== Clp1, Polyribonucleotide 5'-hydroxyl-kinase Clp1, Mus musculus ==

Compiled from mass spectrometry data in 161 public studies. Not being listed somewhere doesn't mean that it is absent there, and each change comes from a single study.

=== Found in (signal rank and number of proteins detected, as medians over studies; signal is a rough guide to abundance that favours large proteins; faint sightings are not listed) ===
• T cells  no. 2000 of 6800 (2 studies, 700 to 3300)
• mIMCD3 cells  no. 2200 of 5400 (1 study)
• CD8+ T cells  no. 2500 of 6800 (9 studies, middle half 2200 to 4000)
• CD4+ T cells  no. 2600 of 7100 (5 studies, 1800 to 3300)
• hepatoma cells  no. 2900 of 8600 (1 study)
• activated B cells  no. 2800 of 7800 (2 studies, 2600 to 2900)
• kidney tubules  no. 2600 of 6600 (1 study)
• Th17 cells  no. 2500 of 6000 (1 study)
• round spermatids  no. 2500 of 6100 (2 studies, 2200 to 2900)
• immortalized bone marrow-derived macrophages  no. 2700 of 6300 (1 study)
• pluripotent stem cells  no. 2800 of 7000 (1 study)
• NIH-3T3 cells  no. 2800 of 6800 (1 study)
• bone marrow inflammatory monocytes  no. 2900 of 6700 (1 study)
• MEF cells  no. 2600 of 5100 (1 study)
• spleen B cells  no. 2800 of 5900 (2 studies, 2400 to 3300)
• embryonic stem cells  no. 2700 of 5600 (15 studies, middle half 2500 to 3200)
• colon (Mus musculus with Citrobacter rodentium)  no. 2500 of 4700 (1 study)
• pancreas  no. 3300 of 7900 (1 study)
• somites  no. 3200 of 7500 (1 study)
• IMG microglial cells  no. 3300 of 7700 (2 studies)
• thymus  no. 3300 of 7900 (2 studies, 3100 to 3500)
• pancreatic cancer organoids  no. 2700 of 5100 (1 study)
• microglia  no. 3200 of 7000 (5 studies, 2600 to 4200)
• anterior presomitic mesoderm  no. 3400 of 7500 (1 study)
• RAW264.7 cells  no. 3000 of 5700 (2 studies, 2800 to 3200)
• marginal zone B cells  no. 2800 of 4900 (1 study)
• splenic marginal zone B cells  no. 2800 of 4900 (1 study)
• J774A.1 cells  no. 3000 of 5900 (1 study)
• blood progenitor cells  no. 3600 of 8300 (1 study)
• forebrain excitatory neurons  no. 2700 of 4700 (1 study)
• activated splenocytes  no. 2800 of 5000 (1 study)
• ovary  no. 3600 of 7900 (1 study)
• pancreatic epithelial cells  no. 3000 of 5400 (1 study)
• lymph node T cells  no. 3400 of 7000 (1 study)
• late 2-cell embryo  no. 2900 of 5200 (2 studies, 2300 to 3600)
• bone marrow  no. 3500 of 7600 (2 studies, 3200 to 3900)
• gastruloids  no. 2900 of 5000 (1 study)
• spinal cord macrophages  no. 3800 of 8400 (1 study)
• neuroblastoma tumor  no. 3800 of 8200 (2 studies, 3400 to 4100)
• testis  no. 3500 of 7200 (5 studies, 3300 to 6400)
• N9 microglia  no. 3400 of 6300 (1 study)
• embryonic fibroblasts  no. 3700 of 7300 (8 studies, middle half 2200 to 4300)
• BMA3.1A7 cells  no. 3200 of 5500 (1 study)
• preCFU-E bone marrow progenitors  no. 2900 of 4400 (1 study)
• cytotoxic T cells  no. 3500 of 6400 (4 studies, 3000 to 3900)
• B cells  no. 3600 of 6800 (2 studies, 3100 to 4100)
• spleen  no. 4000 of 8100 (7 studies, 3300 to 5100)
• glomerulus  no. 3500 of 6300 (1 study)
• embryo  no. 3400 of 5700 (1 study)
• posterior presomitic mesoderm  no. 3800 of 7400 (1 study)
• retinal progenitor cells  no. 3100 of 4700 (1 study)
• lung  no. 4200 of 8800 (4 studies, 3300 to 4800)
• spermatocytes  no. 3900 of 7000 (1 study)
• forearm bone  no. 3700 of 6400 (1 study)
• kidney  no. 3800 of 6400 (6 studies, 3500 to 4900)
• colon epithelial cells  no. 4200 of 7700 (1 study)
• muscle stem cells  no. 3700 of 5900 (2 studies, 2900 to 4500)
• small cell lung cancer cells  no. 3700 of 5700 (1 study)
• colon  no. 4800 of 9400 (2 studies, 4200 to 5400)
• NSC-34 cells  no. 3900 of 6300 (1 study)
• Th2 cells  no. 4200 of 7200 (2 studies, 3800 to 4600)
• γδT17 cells  no. 3900 of 6100 (1 study)
• preosteoclasts  no. 3700 of 5600 (1 study)
• primary neurons  no. 4800 of 9200 (1 study)
• hematopoietic progenitor cells  no. 4100 of 6600 (1 study)
• Hepa 1-6 cells  no. 4400 of 7800 (1 study)
• Neuro-2a cells  no. 4300 of 7200 (2 studies, 3600 to 5000)
• pancreatic islets  no. 4700 of 8500 (2 studies, 4000 to 5300)
• head  no. 3800 of 5800 (1 study)
• spermatogonia  no. 4300 of 7300 (1 study)
• MH22a cells  no. 4000 of 6300 (1 study)
• MIN6 cells  no. 4700 of 8300 (1 study)
• ileum  no. 4000 of 6100 (1 study)
• intestinal epithelial cells  no. 4400 of 7300 (1 study)
• liver  no. 4600 of 7800 (11 studies, middle half 4400 to 4800)
• bone marrow-derived macrophages  no. 4200 of 6500 (3 studies, 4100 to 4200)
• B16-F10 cells  no. 4500 of 7400 (1 study)
• hepatocytes  no. 4400 of 7100 (2 studies, 4000 to 4800)
• distal colon  no. 4000 of 6000 (1 study)
• spinal cord stem cell cultures  no. 4600 of 7700 (1 study)
• ML-1 cells  no. 4500 of 7000 (1 study)
• proximal colon  no. 4100 of 5900 (1 study)
• heart  no. 4300 of 6500 (2 studies, 3800 to 4900)
• kidney glomerulus  no. 5000 of 8800 (1 study)
• MutuDC cells  no. 4300 of 6400 (1 study)
• BV-2 cells  no. 4300 of 6200 (3 studies, 4200 to 4400)
• intestine  no. 4800 of 7800 (2 studies, 4600 to 5100)
• cultured microglia  no. 4700 of 7000 (1 study)
• retina  no. 4800 of 7300 (3 studies, 2500 to 5200)
• pancreatic cancer cells  no. 4700 of 7100 (1 study)
• adipose tissue  no. 4500 of 6500 (1 study)
• cortical astrocytes  no. 4600 of 6500 (1 study)
• subcutaneous adipose tissue  no. 5300 of 8700 (1 study)
• C2C12 cells  no. 4900 of 7200 (1 study)
• visceral adipose tissue  no. 5500 of 8700 (1 study)
• glomeruli  no. 5900 of 9700 (1 study)
• brown adipose tissue  no. 5400 of 7900 (1 study)
• brain  no. 6100 of 10000 (2 studies, 6000 to 6300)

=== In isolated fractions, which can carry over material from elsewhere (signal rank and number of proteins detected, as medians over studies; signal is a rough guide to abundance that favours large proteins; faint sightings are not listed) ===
• embryonic stem cells, chromatin  no. 1900 of 7900 (1 study)
• bone marrow, cytoplasm  no. 1900 of 7300 (1 study)

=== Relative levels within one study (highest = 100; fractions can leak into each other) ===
• blastocyst 100, MII oocytes 81, morula 68, 8-cell embryo 48, down to late 2-cell embryo 31
• microglia 100, BV-2 cells 31, cultured microglia 23
• kidney 100, liver 96, brain 54

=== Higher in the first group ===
• wild-type C. rodentium-attached cells (6 dpi) vs uninfected, in EpCAM+ colonic epithelial cells sorted from distal colon of C57BL/6 mice: 1.3× (n=3)
• Alpk3 W1538X mutant (control AAV9) vs wild type, in hearts of adult C57BL/6J mice: 2.1× (n=5)
• osmotic stress (sucrose 450 mosm/L, 24 h) vs control medium, both Bpgm knockdown, in mouse embryonic fibroblast (MEF) cells: 1.8× (n=5)

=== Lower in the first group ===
• Myc knockout vs control, in splenic follicular B cells from mice, sorted and activated in culture with anti-IgM and IL-4 for 24 h: 1.6× (n=3)
• Beng50 vs untreated, wild-type cells, in cultured mouse cells with wild-type ZNG1: quantified only in WT untreated (n=4)
• postnatal day 5 vs day 2, in oocytes isolated from mouse ovaries: 1.9× (n=6)

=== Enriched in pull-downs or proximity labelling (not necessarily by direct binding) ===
• Biotin-pd7SK pull-down vs scrambled Biotin-scr control, in streptavidin pull-downs with biotinylated RNA oligonucleotides from lysate of mouse NSC-34 cells: 3× (n=3)
• 5' triphosphate dsRNA vs 5' hydroxyl dsRNA, in nucleic acid affinity pull-downs from lysates of mouse RAW 264.7 macrophages: quantified only in dsRNA-PPP (n=4)

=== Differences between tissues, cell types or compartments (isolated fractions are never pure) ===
• kidney vs brain, in Mus musculus: 1.8× higher (n=2)
• liver vs brain, in Mus musculus: 1.8× higher (n=2)

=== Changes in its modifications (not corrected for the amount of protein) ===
• S344 phosphorylation (Q99LI9): etoposide (0.5 µM, 4 h) vs untreated, in mouse embryonic stem cells grown in SILAC medium: 4.5× higher (n=2)